PG 14:0_22:6

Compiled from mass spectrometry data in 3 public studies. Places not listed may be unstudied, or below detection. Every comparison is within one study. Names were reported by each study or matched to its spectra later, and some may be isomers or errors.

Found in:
- A549 cells (Homo sapiens) [1 study]
- A549 cells (Homo sapiens with Rickettsia parkeri) [1 study]
- RCC4 cells (Homo sapiens) [1 study]
- liver (Mus musculus) [1 study]

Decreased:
- liver of adult male mice | chronic 10% CCl4 vs olive oil control | 1.6x (n=6)